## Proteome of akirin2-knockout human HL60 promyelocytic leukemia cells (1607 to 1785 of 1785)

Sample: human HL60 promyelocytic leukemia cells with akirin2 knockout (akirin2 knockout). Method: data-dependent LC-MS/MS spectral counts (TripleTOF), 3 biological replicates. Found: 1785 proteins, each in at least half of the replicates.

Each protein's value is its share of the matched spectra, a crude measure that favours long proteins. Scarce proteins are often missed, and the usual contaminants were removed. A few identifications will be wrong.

| gene name | description | share (ppm) | seen in |
| --- | --- | --- | --- |
| POLR1D | DNA-directed RNA polymerases I and III subunit RPAC2 | 61 | 3/3 |
| MRRF | Ribosome-recycling factor, mitochondrial | 61 | 3/3 |
| QTRT2 | Queuine tRNA-ribosyltransferase accessory subunit 2 | 61 | 3/3 |
| PAPSS1 | Bifunctional 3'-phosphoadenosine 5'-phosphosulfate synthase 1 | 61 | 3/3 |
| PYGB | Glycogen phosphorylase, brain form | 61 | 3/3 |
| DAP3 | Small ribosomal subunit protein mS29 | 61 | 3/3 |
| ATP5F1D | ATP synthase F(1) complex subunit delta, mitochondrial | 61 | 3/3 |
| DYNC1LI1 | Cytoplasmic dynein 1 light intermediate chain 1 | 61 | 2/3 |
| KIF2A | Kinesin-like protein KIF2A | 61 | 2/3 |
| NCAPH | Condensin complex subunit 2 | 61 | 2/3 |
| PMPCA | Mitochondrial-processing peptidase subunit alpha | 61 | 2/3 |
| PNN | Pinin | 61 | 2/3 |
| MAGOH | Protein mago nashi homolog | 61 | 2/3 |
| CSNK2A2 | Casein kinase II subunit alpha' | 61 | 2/3 |
| TRMT2A | tRNA (uracil-5-)-methyltransferase homolog A | 59 | 2/3 |
| RUFY1 | RUN and FYVE domain-containing protein 1 | 59 | 2/3 |
| PIN4 | Peptidyl-prolyl cis-trans isomerase NIMA-interacting 4 | 59 | 2/3 |
| DDX52 | Probable ATP-dependent RNA helicase DDX52 | 59 | 2/3 |
| SAP18 | Histone deacetylase complex subunit SAP18 | 59 | 2/3 |
| ADISSP | Adipose-secreted signaling protein | 59 | 3/3 |
| THOC2 | THO complex subunit 2 | 59 | 3/3 |
| SPCS2 | Signal peptidase complex subunit 2 | 59 | 3/3 |
| RRP1 | Ribosomal RNA processing protein 1 homolog A | 59 | 3/3 |
| NDUFAF3 | NADH dehydrogenase [ubiquinone] 1 alpha subcomplex assembly factor 3 | 59 | 3/3 |
| SDCBP | Syntenin-1 | 59 | 3/3 |
| GLRX5 | Glutaredoxin-related protein 5, mitochondrial | 59 | 3/3 |
| S100P | Protein S100-P | 58 | 2/3 |
| GOLGB1 | Golgin subfamily B member 1 | 58 | 2/3 |
| CUL1 | Cullin-1 | 58 | 2/3 |
| NPC2 | Epididymal secretory protein E1 | 58 | 2/3 |
| NAE1 | NEDD8-activating enzyme E1 regulatory subunit | 58 | 2/3 |
| WDR4 | tRNA (guanine-N(7)-)-methyltransferase non-catalytic subunit WDR4 | 58 | 2/3 |
| AKAP8 | A-kinase anchor protein 8 | 58 | 2/3 |
| RBX1 | E3 ubiquitin-protein ligase RBX1 | 58 | 2/3 |
| EIF4EBP1 | Eukaryotic translation initiation factor 4E-binding protein 1 | 58 | 2/3 |
| RING1/RNF2 | E3 ubiquitin-protein ligase RING1 | 58 | 2/3 |
| SNW1 | SNW domain-containing protein 1 | 58 | 2/3 |
| CASP8 | Caspase-8 | 58 | 2/3 |
| EIF1AY/EIF1AX | Eukaryotic translation initiation factor 1A, Y-chromosomal | 57 | 2/3 |
| TRMT10C | tRNA methyltransferase 10 homolog C | 57 | 2/3 |
| NSUN5 | 28S rRNA (cytosine-C(5))-methyltransferase | 57 | 2/3 |
| FAM184A | Protein FAM184A | 56 | 2/3 |
| BAZ1B | Tyrosine-protein kinase BAZ1B | 56 | 2/3 |
| TRIP6 | Thyroid receptor-interacting protein 6 | 56 | 2/3 |
| GMFB | Glia maturation factor beta | 56 | 2/3 |
| DNMT3A | DNA (cytosine-5)-methyltransferase 3A | 56 | 2/3 |
| SYTL2 | Synaptotagmin-like protein 2 | 53 | 2/3 |
| OGFR | Opioid growth factor receptor | 53 | 2/3 |
| PDCD6 | Programmed cell death protein 6 | 53 | 2/3 |
| CEBPA | CCAAT/enhancer-binding protein alpha | 53 | 2/3 |
| GHITM | Growth hormone-inducible transmembrane protein | 53 | 2/3 |
| ATP5MF | ATP synthase F(0) complex subunit f, mitochondrial | 53 | 2/3 |
| DHX16 | Pre-mRNA-splicing factor ATP-dependent RNA helicase DHX16 | 53 | 2/3 |
| ARHGEF7 | Rho guanine nucleotide exchange factor 7 | 53 | 2/3 |
| PRMT3 | Protein arginine N-methyltransferase 3 | 53 | 2/3 |
| PRPF3 | U4/U6 small nuclear ribonucleoprotein Prp3 | 53 | 2/3 |
| WDR36 | WD repeat-containing protein 36 | 51 | 2/3 |
| BST1 | ADP-ribosyl cyclase/cyclic ADP-ribose hydrolase 2 | 51 | 3/3 |
| MRPL37 | Large ribosomal subunit protein mL37 | 51 | 3/3 |
| NDUFA11 | NADH dehydrogenase [ubiquinone] 1 alpha subcomplex subunit 11 | 51 | 3/3 |
| EMC7 | Endoplasmic reticulum membrane protein complex subunit 7 | 50 | 3/3 |
| EIF4E | Eukaryotic translation initiation factor 4E | 50 | 3/3 |
| NPLOC4 | Nuclear protein localization protein 4 homolog | 50 | 3/3 |
| NAPG | Gamma-soluble NSF attachment protein | 50 | 3/3 |
| SLC25A1 | Tricarboxylate transport protein, mitochondrial | 50 | 3/3 |
| PSME3IP1 | PSME3-interacting protein | 50 | 3/3 |
| HBS1L | HBS1-like protein | 50 | 2/3 |
| NKRF | NF-kappa-B-repressing factor | 50 | 2/3 |
| FMNL1 | Formin-like protein 1 | 50 | 2/3 |
| CNP | 2',3'-cyclic-nucleotide 3'-phosphodiesterase | 50 | 2/3 |
| HCCS | Holocytochrome c-type synthase | 50 | 2/3 |
| SDHB | Succinate dehydrogenase [ubiquinone] iron-sulfur subunit, mitochondrial | 50 | 2/3 |
| P3H1 | Prolyl 3-hydroxylase 1 | 50 | 2/3 |
| MRPL50 | Large ribosomal subunit protein mL50 | 50 | 2/3 |
| OSGEP | tRNA N6-adenosine threonylcarbamoyltransferase | 50 | 2/3 |
| NUDT3 | Diphosphoinositol polyphosphate phosphohydrolase 1 | 48 | 2/3 |
| ASXL3 | Putative Polycomb group protein ASXL3 | 48 | 2/3 |
| ZNF326 | DBIRD complex subunit ZNF326 | 48 | 2/3 |
| GRSF1 | G-rich sequence factor 1 | 48 | 2/3 |
| PWP2 | Periodic tryptophan protein 2 homolog | 48 | 2/3 |
| PPP1R8 | Nuclear inhibitor of protein phosphatase 1 | 48 | 2/3 |
| UBA5 | Ubiquitin-like modifier-activating enzyme 5 | 48 | 3/3 |
| SLC1A5 | Neutral amino acid transporter B(0) | 48 | 3/3 |
| HACD3 | Very-long-chain (3R)-3-hydroxyacyl-CoA dehydratase 3 | 48 | 3/3 |
| IGF2R | Cation-independent mannose-6-phosphate receptor | 48 | 3/3 |
| DNPH1 | 5-hydroxymethyl-dUMP N-hydrolase | 48 | 3/3 |
| CYBB | NADPH oxidase 2 | 48 | 2/3 |
| EPB41 | Protein 4.1 | 48 | 2/3 |
| PTPN7 | Tyrosine-protein phosphatase non-receptor type 7 | 48 | 2/3 |
| ATP5F1E/ATP5F1EP2 | ATP synthase F(1) complex subunit epsilon, mitochondrial | 48 | 2/3 |
| AAMP | Angio-associated migratory cell protein | 48 | 2/3 |
| DCPS | m7GpppX diphosphatase | 48 | 2/3 |
| IMP4 | U3 small nucleolar ribonucleoprotein protein IMP4 | 48 | 2/3 |
| PPP1R14B | Protein phosphatase 1 regulatory subunit 14B | 48 | 2/3 |
| TMED5 | Transmembrane emp24 domain-containing protein 5 | 48 | 2/3 |
| ZFR | Zinc finger RNA-binding protein | 48 | 2/3 |
| GORASP2 | Golgi reassembly-stacking protein 2 | 48 | 2/3 |
| NCOA5 | Nuclear receptor coactivator 5 | 48 | 2/3 |
| SLX9 | Ribosome biogenesis protein SLX9 homolog | 48 | 2/3 |
| METTL1 | tRNA (guanine-N(7)-)-methyltransferase | 48 | 2/3 |
| LAS1L | Ribosomal biogenesis protein LAS1L | 48 | 2/3 |
| DNAI1 | Dynein axonemal intermediate chain 1 | 48 | 2/3 |
| MAD2L1 | Mitotic spindle assembly checkpoint protein MAD2A | 48 | 2/3 |
| NHP2 | H/ACA ribonucleoprotein complex subunit 2 | 46 | 2/3 |
| CEBPE | CCAAT/enhancer-binding protein epsilon | 46 | 2/3 |
| METAP2 | Methionine aminopeptidase 2 | 46 | 2/3 |
| PGRMC2 | Membrane-associated progesterone receptor component 2 | 46 | 2/3 |
| NDUFS7 | NADH dehydrogenase [ubiquinone] iron-sulfur protein 7, mitochondrial | 46 | 2/3 |
| POLR2C | DNA-directed RNA polymerase II subunit RPB3 | 46 | 2/3 |
| SLFN11 | Schlafen family member 11 | 45 | 2/3 |
| BABAM1 | BRISC and BRCA1-A complex member 1 | 45 | 2/3 |
| SHMT1 | Serine hydroxymethyltransferase, cytosolic | 45 | 2/3 |
| SERPINB6 | Serpin B6 | 45 | 2/3 |
| MRPS31 | Small ribosomal subunit protein mS31 | 45 | 2/3 |
| GATC | Glutamyl-tRNA(Gln) amidotransferase subunit C, mitochondrial | 45 | 2/3 |
| DCTN1 | Dynactin subunit 1 | 45 | 2/3 |
| RNF114 | E3 ubiquitin-protein ligase RNF114 | 45 | 2/3 |
| RAB3GAP2 | Rab3 GTPase-activating protein non-catalytic subunit | 45 | 2/3 |
| FRG1 | Protein FRG1 | 45 | 2/3 |
| GLUL | Glutamine synthetase | 45 | 2/3 |
| PPP1CC | Serine/threonine-protein phosphatase PP1-gamma catalytic subunit | 45 | 2/3 |
| PBRM1 | Protein polybromo-1 | 40 | 2/3 |
| UTP4 | U3 small nucleolar RNA-associated protein 4 homolog | 40 | 2/3 |
| CIAO2B | Cytosolic iron-sulfur assembly component 2B | 40 | 2/3 |
| RAB10 | Ras-related protein Rab-10 | 40 | 2/3 |
| TOR1A | Torsin-1A | 40 | 2/3 |
| HINT2 | Adenosine 5'-monophosphoramidase HINT2 | 40 | 2/3 |
| TIMM21 | Mitochondrial import inner membrane translocase subunit Tim21 | 40 | 2/3 |
| MYCBP | c-Myc-binding protein | 40 | 2/3 |
| GRN | Progranulin | 40 | 2/3 |
| ZFAND1 | AN1-type zinc finger protein 1 | 40 | 2/3 |
| BACC1 | BPTF-associated chromatin complex component 1 | 40 | 2/3 |
| DNAAF10 | Dynein axonemal assembly factor 10 | 38 | 2/3 |
| MFSD10 | Major facilitator superfamily domain-containing protein 10 | 38 | 2/3 |
| MRPS25 | Small ribosomal subunit protein mS25 | 38 | 2/3 |
| ATP6V1E1 | V-type proton ATPase subunit E 1 | 38 | 2/3 |
| ASF1A | Histone chaperone ASF1A | 38 | 2/3 |
| POR | NADPH--cytochrome P450 reductase | 38 | 2/3 |
| MRPL1 | Large ribosomal subunit protein uL1m | 38 | 2/3 |
| CA8 | Carbonic anhydrase-related protein | 38 | 2/3 |
| SUZ12 | Polycomb protein SUZ12 | 37 | 2/3 |
| MORF4L1 | Mortality factor 4-like protein 1 | 37 | 2/3 |
| RNF181 | E3 ubiquitin-protein ligase RNF181 | 37 | 2/3 |
| POP1 | Ribonucleases P/MRP protein subunit POP1 | 37 | 2/3 |
| PNKP | Bifunctional polynucleotide phosphatase/kinase | 37 | 2/3 |
| A1BG | Alpha-1B-glycoprotein | 37 | 2/3 |
| CPT2 | Carnitine O-palmitoyltransferase 2, mitochondrial | 37 | 2/3 |
| IRGQ | Immunity-related GTPase family Q protein | 37 | 2/3 |
| LMO7 | LIM domain only protein 7 | 37 | 2/3 |
| CIAO1 | Probable cytosolic iron-sulfur protein assembly protein CIAO1 | 37 | 2/3 |
| WAPL | Wings apart-like protein homolog | 37 | 2/3 |
| PPHLN1/ATP6V0A1 | Periphilin-1 | 35 | 2/3 |
| PRKAR1A | cAMP-dependent protein kinase type I-alpha regulatory subunit | 35 | 2/3 |
| NOP10 | H/ACA ribonucleoprotein complex subunit 3 | 35 | 2/3 |
| GOLPH3 | Golgi phosphoprotein 3 | 35 | 2/3 |
| NGDN | Neuroguidin | 35 | 2/3 |
| MAP3K7 | Mitogen-activated protein kinase kinase kinase 7 | 35 | 2/3 |
| CTPS2 | CTP synthase 2 | 35 | 2/3 |
| RHEB | GTP-binding protein Rheb | 35 | 2/3 |
| HM13 | Signal peptide peptidase | 35 | 2/3 |
| QKI | KH domain-containing RNA-binding protein QKI | 35 | 2/3 |
| ERLIN2 | Erlin-2 | 35 | 2/3 |
| SPOUT1 | 28S rRNA (uridine-N(3))-methyltransferase | 35 | 2/3 |
| NTMT1 | N-terminal Xaa-Pro-Lys N-methyltransferase 1 | 35 | 2/3 |
| PTGR3 | Prostaglandin reductase 3 | 35 | 2/3 |
| CREB1/ATF1 | Cyclic AMP-responsive element-binding protein 1 | 35 | 2/3 |
| UFD1 | Ubiquitin recognition factor in ER-associated degradation protein 1 | 35 | 2/3 |
| SF3B5 | Splicing factor 3B subunit 5 | 35 | 2/3 |
| RFC1 | Replication factor C subunit 1 | 35 | 2/3 |
| NUSAP1 | Nucleolar and spindle-associated protein 1 | 35 | 2/3 |
| MRPL46 | Large ribosomal subunit protein mL46 | 35 | 2/3 |
| CCDC6 | Coiled-coil domain-containing protein 6 | 35 | 2/3 |
| NRF1 | Nuclear respiratory factor 1 | 35 | 2/3 |
| GMIP | GEM-interacting protein | 35 | 2/3 |
| ADPRS | ADP-ribosylhydrolase ARH3 | 35 | 2/3 |
| PIH1D1 | PIH1 domain-containing protein 1 | 35 | 2/3 |
| MTPAP | Poly(A) RNA polymerase, mitochondrial | 35 | 2/3 |
| SUMF2 | Inactive C-alpha-formylglycine-generating enzyme 2 | 35 | 2/3 |
| EXOSC5 | Exosome complex component RRP46 | 35 | 2/3 |